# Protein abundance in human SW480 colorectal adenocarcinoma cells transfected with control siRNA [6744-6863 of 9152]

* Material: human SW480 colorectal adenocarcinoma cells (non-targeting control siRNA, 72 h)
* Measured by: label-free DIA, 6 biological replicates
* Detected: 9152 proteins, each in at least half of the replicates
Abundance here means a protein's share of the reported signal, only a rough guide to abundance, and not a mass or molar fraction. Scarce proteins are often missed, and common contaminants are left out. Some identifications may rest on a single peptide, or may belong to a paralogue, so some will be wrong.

{"rank": 6744, "gene": "MICB", "name": "MHC class I polypeptide-related sequence B", "share (ppm)": 10, "seen_in": "6/6"}
{"rank": 6745, "gene": "MYO15B", "name": "Unconventional myosin-XVB", "share (ppm)": 10, "seen_in": "6/6"}
{"rank": 6746, "gene": "KIF18A", "name": "Kinesin-like protein KIF18A", "share (ppm)": 10, "seen_in": "6/6"}
{"rank": 6747, "gene": "SDHAF4", "name": "Succinate dehydrogenase assembly factor 4, mitochondrial", "share (ppm)": 10, "seen_in": "6/6"}
{"rank": 6748, "gene": "KCTD20", "name": "BTB/POZ domain-containing protein KCTD20", "share (ppm)": 10, "seen_in": "6/6"}
{"rank": 6749, "gene": "TSPAN33", "name": "Tetraspanin-33", "share (ppm)": 10, "seen_in": "6/6"}
{"rank": 6750, "gene": "TAB2", "name": "TGF-beta-activated kinase 1 and MAP3K7-binding protein 2", "share (ppm)": 10, "seen_in": "6/6"}
{"rank": 6751, "gene": "KDM5C", "name": "Lysine-specific demethylase 5C", "share (ppm)": 10, "seen_in": "6/6"}
{"rank": 6752, "gene": "KLHDC2", "name": "Kelch domain-containing protein 2", "share (ppm)": 10, "seen_in": "6/6"}
{"rank": 6753, "gene": "FBXO21", "name": "F-box only protein 21", "share (ppm)": 10, "seen_in": "6/6"}
{"rank": 6754, "gene": "MEF2A", "name": "Myocyte-specific enhancer factor 2A", "share (ppm)": 10, "seen_in": "6/6"}
{"rank": 6755, "gene": "ZNF768", "name": "Zinc finger protein 768", "share (ppm)": 10, "seen_in": "6/6"}
{"rank": 6756, "gene": "SCRN3", "name": "Secernin-3", "share (ppm)": 10, "seen_in": "6/6"}
{"rank": 6757, "gene": "TRMT2B", "name": "tRNA (uracil-5-)-methyltransferase homolog B", "share (ppm)": 10, "seen_in": "6/6"}
{"rank": 6758, "gene": "GEMIN2", "name": "Gem-associated protein 2", "share (ppm)": 10, "seen_in": "6/6"}
{"rank": 6759, "gene": "ANKH", "name": "Mineralization regulator ANKH", "share (ppm)": 10, "seen_in": "6/6"}
{"rank": 6760, "gene": "ROR1", "name": "Inactive tyrosine-protein kinase transmembrane receptor ROR1", "share (ppm)": 10, "seen_in": "6/6"}
{"rank": 6761, "gene": "SNX14", "name": "Sorting nexin-14", "share (ppm)": 10, "seen_in": "6/6"}
{"rank": 6762, "gene": "ULBP3", "name": "UL16-binding protein 3", "share (ppm)": 10, "seen_in": "6/6"}
{"rank": 6763, "gene": "GGNBP2", "name": "Gametogenetin-binding protein 2", "share (ppm)": 10, "seen_in": "6/6"}
{"rank": 6764, "gene": "TCEAL1", "name": "Transcription elongation factor A protein-like 1", "share (ppm)": 10, "seen_in": "6/6"}
{"rank": 6765, "gene": "CXXC5", "name": "CXXC-type zinc finger protein 5", "share (ppm)": 10, "seen_in": "6/6"}
{"rank": 6766, "gene": "CERS5", "name": "Ceramide synthase 5", "share (ppm)": 10, "seen_in": "6/6"}
{"rank": 6767, "gene": "RASSF1", "name": "Ras association domain-containing protein 1", "share (ppm)": 10, "seen_in": "6/6"}
{"rank": 6768, "gene": "BMAL1", "name": "Basic helix-loop-helix ARNT-like protein 1", "share (ppm)": 10, "seen_in": "6/6"}
{"rank": 6769, "gene": "CEP20", "name": "Centrosomal protein 20", "share (ppm)": 10, "seen_in": "6/6"}
{"rank": 6770, "gene": "IQSEC1", "name": "IQ motif and SEC7 domain-containing protein 1", "share (ppm)": 10, "seen_in": "6/6"}
{"rank": 6771, "gene": "MTFMT", "name": "Methionyl-tRNA formyltransferase, mitochondrial", "share (ppm)": 10, "seen_in": "6/6"}
{"rank": 6772, "gene": "PRDM10", "name": "PR domain zinc finger protein 10", "share (ppm)": 10, "seen_in": "6/6"}
{"rank": 6773, "gene": "MTFR2", "name": "Mitochondrial fission regulator 2", "share (ppm)": 10, "seen_in": "6/6"}
{"rank": 6774, "gene": "RCN3", "name": "Reticulocalbin-3", "share (ppm)": 10, "seen_in": "6/6"}
{"rank": 6775, "gene": "ANK3", "name": "Ankyrin-3", "share (ppm)": 10, "seen_in": "6/6"}
{"rank": 6776, "gene": "DDX12P", "name": "Putative ATP-dependent DNA helicase DDX12", "share (ppm)": 10, "seen_in": "6/6"}
{"rank": 6777, "gene": "RAB17", "name": "Ras-related protein Rab-17", "share (ppm)": 10, "seen_in": "6/6"}
{"rank": 6778, "gene": "POLK", "name": "DNA polymerase kappa", "share (ppm)": 10, "seen_in": "6/6"}
{"rank": 6779, "gene": "MYO10", "name": "Unconventional myosin-X", "share (ppm)": 10, "seen_in": "6/6"}
{"rank": 6780, "gene": "RUNDC1", "name": "RUN domain-containing protein 1", "share (ppm)": 10, "seen_in": "6/6"}
{"rank": 6781, "gene": "MRPL42", "name": "Large ribosomal subunit protein mL42", "share (ppm)": 10, "seen_in": "6/6"}
{"rank": 6782, "gene": "DCAF5", "name": "DDB1- and CUL4-associated factor 5", "share (ppm)": 10, "seen_in": "6/6"}
{"rank": 6783, "gene": "GON4L", "name": "GON-4-like protein", "share (ppm)": 10, "seen_in": "6/6"}
{"rank": 6784, "gene": "WDR41", "name": "WD repeat-containing protein 41", "share (ppm)": 10, "seen_in": "6/6"}
{"rank": 6785, "gene": "DPY19L4", "name": "Probable C-mannosyltransferase DPY19L4", "share (ppm)": 10, "seen_in": "6/6"}
{"rank": 6786, "gene": "BLTP2", "name": "Bridge-like lipid transfer protein family member 2", "share (ppm)": 10, "seen_in": "6/6"}
{"rank": 6787, "gene": "RIC8B", "name": "Chaperone Ric-8B", "share (ppm)": 10, "seen_in": "6/6"}
{"rank": 6788, "gene": "TEAD3", "name": "Transcriptional enhancer factor TEF-5", "share (ppm)": 9.9, "seen_in": "6/6"}
{"rank": 6789, "gene": "ZKSCAN1", "name": "Zinc finger protein with KRAB and SCAN domains 1", "share (ppm)": 9.9, "seen_in": "6/6"}
{"rank": 6790, "gene": "FAM20B", "name": "Glycosaminoglycan xylosylkinase", "share (ppm)": 9.9, "seen_in": "6/6"}
{"rank": 6791, "gene": "ADCY3", "name": "Adenylate cyclase type 3", "share (ppm)": 9.9, "seen_in": "6/6"}
{"rank": 6792, "gene": "POC5", "name": "Centrosomal protein POC5", "share (ppm)": 9.9, "seen_in": "6/6"}
{"rank": 6793, "gene": "ATP13A2", "name": "Polyamine-transporting ATPase 13A2", "share (ppm)": 9.9, "seen_in": "6/6"}
{"rank": 6794, "gene": "CMTR2", "name": "Cap-specific mRNA (nucleoside-2'-O-)-methyltransferase 2", "share (ppm)": 9.9, "seen_in": "6/6"}
{"rank": 6795, "gene": "TTC9", "name": "Tetratricopeptide repeat protein 9A", "share (ppm)": 9.9, "seen_in": "6/6"}
{"rank": 6796, "gene": "TUBAL3", "name": "Tubulin alpha chain-like 3", "share (ppm)": 9.9, "seen_in": "6/6"}
{"rank": 6797, "gene": "SBF2", "name": "Myotubularin-related protein 13", "share (ppm)": 9.9, "seen_in": "6/6"}
{"rank": 6798, "gene": "ZFYVE26", "name": "Zinc finger FYVE domain-containing protein 26", "share (ppm)": 9.9, "seen_in": "6/6"}
{"rank": 6799, "gene": "RAD54B", "name": "DNA repair and recombination protein RAD54B", "share (ppm)": 9.9, "seen_in": "6/6"}
{"rank": 6800, "gene": "TSC22D2", "name": "TSC22 domain family protein 2", "share (ppm)": 9.9, "seen_in": "6/6"}
{"rank": 6801, "gene": "DENND6A", "name": "Protein DENND6A", "share (ppm)": 9.9, "seen_in": "6/6"}
{"rank": 6802, "gene": "PJA1", "name": "E3 ubiquitin-protein ligase Praja-1", "share (ppm)": 9.9, "seen_in": "6/6"}
{"rank": 6803, "gene": "TRAPPC11", "name": "Trafficking protein particle complex subunit 11", "share (ppm)": 9.9, "seen_in": "6/6"}
{"rank": 6804, "gene": "NFX1", "name": "Transcriptional repressor NF-X1", "share (ppm)": 9.9, "seen_in": "6/6"}
{"rank": 6805, "gene": "DBNDD1", "name": "Dysbindin domain-containing protein 1", "share (ppm)": 9.9, "seen_in": "6/6"}
{"rank": 6806, "gene": "GNB5", "name": "Guanine nucleotide-binding protein subunit beta-5", "share (ppm)": 9.9, "seen_in": "6/6"}
{"rank": 6807, "gene": "ZNF143", "name": "Zinc finger protein 143", "share (ppm)": 9.9, "seen_in": "6/6"}
{"rank": 6808, "gene": "ANKRD54", "name": "Ankyrin repeat domain-containing protein 54", "share (ppm)": 9.8, "seen_in": "6/6"}
{"rank": 6809, "gene": "SATB2", "name": "DNA-binding protein SATB2", "share (ppm)": 9.8, "seen_in": "6/6"}
{"rank": 6810, "gene": "APOBEC3H", "name": "DNA dC->dU-editing enzyme APOBEC-3H", "share (ppm)": 9.8, "seen_in": "6/6"}
{"rank": 6811, "gene": "SPATA13", "name": "Spermatogenesis-associated protein 13", "share (ppm)": 9.8, "seen_in": "6/6"}
{"rank": 6812, "gene": "GAS2L3", "name": "GAS2-like protein 3", "share (ppm)": 9.8, "seen_in": "6/6"}
{"rank": 6813, "gene": "BRMS1", "name": "Breast cancer metastasis-suppressor 1", "share (ppm)": 9.8, "seen_in": "6/6"}
{"rank": 6814, "gene": "NKIRAS1", "name": "NF-kappa-B inhibitor-interacting Ras-like protein 1", "share (ppm)": 9.8, "seen_in": "6/6"}
{"rank": 6815, "gene": "TSPAN9", "name": "Tetraspanin-9", "share (ppm)": 9.8, "seen_in": "6/6"}
{"rank": 6816, "gene": "CAMK1", "name": "Calcium/calmodulin-dependent protein kinase type 1", "share (ppm)": 9.8, "seen_in": "6/6"}
{"rank": 6817, "gene": "COQ2", "name": "4-hydroxybenzoate polyprenyltransferase, mitochondrial", "share (ppm)": 9.8, "seen_in": "5/6"}
{"rank": 6818, "gene": "PTPRF", "name": "Receptor-type tyrosine-protein phosphatase F", "share (ppm)": 9.7, "seen_in": "6/6"}
{"rank": 6819, "gene": "ADSS1", "name": "Adenylosuccinate synthetase isozyme 1", "share (ppm)": 9.7, "seen_in": "6/6"}
{"rank": 6820, "gene": "RSRC1", "name": "Serine/Arginine-related protein 53", "share (ppm)": 9.7, "seen_in": "6/6"}
{"rank": 6821, "gene": "MRM1", "name": "rRNA methyltransferase 1, mitochondrial", "share (ppm)": 9.7, "seen_in": "6/6"}
{"rank": 6822, "gene": "NTAN1", "name": "Protein N-terminal asparagine amidohydrolase", "share (ppm)": 9.7, "seen_in": "6/6"}
{"rank": 6823, "gene": "ICA1", "name": "Islet cell autoantigen 1", "share (ppm)": 9.7, "seen_in": "6/6"}
{"rank": 6824, "gene": "STRADA", "name": "STE20-related kinase adapter protein alpha", "share (ppm)": 9.7, "seen_in": "6/6"}
{"rank": 6825, "gene": "USF2", "name": "Upstream stimulatory factor 2", "share (ppm)": 9.7, "seen_in": "6/6"}
{"rank": 6826, "gene": "MXRA7", "name": "Matrix-remodeling-associated protein 7", "share (ppm)": 9.7, "seen_in": "6/6"}
{"rank": 6827, "gene": "DPH2", "name": "2-(3-amino-3-carboxypropyl)histidine synthase subunit 2", "share (ppm)": 9.7, "seen_in": "6/6"}
{"rank": 6828, "gene": "PPTC7", "name": "Protein phosphatase PTC7 homolog", "share (ppm)": 9.7, "seen_in": "6/6"}
{"rank": 6829, "gene": "ORMDL3", "name": "ORM1-like protein 3", "share (ppm)": 9.7, "seen_in": "6/6"}
{"rank": 6830, "gene": "RUFY3", "name": "Protein RUFY3", "share (ppm)": 9.7, "seen_in": "6/6"}
{"rank": 6831, "gene": "C5orf24", "name": "UPF0461 protein C5orf24", "share (ppm)": 9.7, "seen_in": "6/6"}
{"rank": 6832, "gene": "PLEKHA4", "name": "Pleckstrin homology domain-containing family A member 4", "share (ppm)": 9.7, "seen_in": "6/6"}
{"rank": 6833, "gene": "ACVR1B", "name": "Activin receptor type-1B", "share (ppm)": 9.6, "seen_in": "6/6"}
{"rank": 6834, "gene": "ETS1", "name": "Protein C-ets-1", "share (ppm)": 9.6, "seen_in": "6/6"}
{"rank": 6835, "gene": "SEL1L3", "name": "Protein sel-1 homolog 3", "share (ppm)": 9.6, "seen_in": "6/6"}
{"rank": 6836, "gene": "MAPK12", "name": "Mitogen-activated protein kinase 12", "share (ppm)": 9.6, "seen_in": "6/6"}
{"rank": 6837, "gene": "FAM241B", "name": "Protein FAM241B", "share (ppm)": 9.6, "seen_in": "6/6"}
{"rank": 6838, "gene": "SHARPIN", "name": "Sharpin", "share (ppm)": 9.6, "seen_in": "6/6"}
{"rank": 6839, "gene": "MVB12A", "name": "Multivesicular body subunit 12A", "share (ppm)": 9.6, "seen_in": "6/6"}
{"rank": 6840, "gene": "SAMD8", "name": "Sphingomyelin synthase-related protein 1", "share (ppm)": 9.6, "seen_in": "6/6"}
{"rank": 6841, "gene": "TEC", "name": "Tyrosine-protein kinase Tec", "share (ppm)": 9.6, "seen_in": "6/6"}
{"rank": 6842, "gene": "MPP2", "name": "MAGUK p55 subfamily member 2", "share (ppm)": 9.6, "seen_in": "6/6"}
{"rank": 6843, "gene": "TLCD4", "name": "TLC domain-containing protein 4", "share (ppm)": 9.6, "seen_in": "6/6"}
{"rank": 6844, "gene": "VARS2", "name": "Valine--tRNA ligase, mitochondrial", "share (ppm)": 9.6, "seen_in": "6/6"}
{"rank": 6845, "gene": "PANK1", "name": "Pantothenate kinase 1", "share (ppm)": 9.6, "seen_in": "6/6"}
{"rank": 6846, "gene": "ABL2", "name": "Tyrosine-protein kinase ABL2", "share (ppm)": 9.6, "seen_in": "6/6"}
{"rank": 6847, "gene": "ERCC6", "name": "DNA excision repair protein ERCC-6", "share (ppm)": 9.6, "seen_in": "6/6"}
{"rank": 6848, "gene": "HMOX1", "name": "Heme oxygenase 1", "share (ppm)": 9.6, "seen_in": "6/6"}
{"rank": 6849, "gene": "MUS81", "name": "Structure-specific endonuclease subunit MUS81", "share (ppm)": 9.5, "seen_in": "6/6"}
{"rank": 6850, "gene": "APH1A", "name": "Gamma-secretase subunit APH-1A", "share (ppm)": 9.5, "seen_in": "6/6"}
{"rank": 6851, "gene": "BTD", "name": "Biotinidase", "share (ppm)": 9.5, "seen_in": "6/6"}
{"rank": 6852, "gene": "KCTD15", "name": "BTB/POZ domain-containing protein KCTD15", "share (ppm)": 9.5, "seen_in": "6/6"}
{"rank": 6853, "gene": "TMEM259", "name": "Membralin", "share (ppm)": 9.5, "seen_in": "6/6"}
{"rank": 6854, "gene": "INO80E", "name": "INO80 complex subunit E", "share (ppm)": 9.5, "seen_in": "6/6"}
{"rank": 6855, "gene": "RBM47", "name": "RNA-binding protein 47", "share (ppm)": 9.5, "seen_in": "6/6"}
{"rank": 6856, "gene": "RALGAPA2", "name": "Ral GTPase-activating protein subunit alpha-2", "share (ppm)": 9.5, "seen_in": "6/6"}
{"rank": 6857, "gene": "SPANXD/SPANXC", "name": "Sperm protein associated with the nucleus on the X chromosome D", "share (ppm)": 9.5, "seen_in": "6/6"}
{"rank": 6858, "gene": "TTC17", "name": "Tetratricopeptide repeat protein 17", "share (ppm)": 9.5, "seen_in": "6/6"}
{"rank": 6859, "gene": "WDR59", "name": "GATOR2 complex protein WDR59", "share (ppm)": 9.5, "seen_in": "6/6"}
{"rank": 6860, "gene": "SLC19A1", "name": "Reduced folate transporter", "share (ppm)": 9.5, "seen_in": "6/6"}
{"rank": 6861, "gene": "CHN1", "name": "N-chimaerin", "share (ppm)": 9.5, "seen_in": "6/6"}
{"rank": 6862, "gene": "TMEM184C", "name": "Transmembrane protein 184C", "share (ppm)": 9.5, "seen_in": "6/6"}
{"rank": 6863, "gene": "TAF3", "name": "Transcription initiation factor TFIID subunit 3", "share (ppm)": 9.5, "seen_in": "6/6"}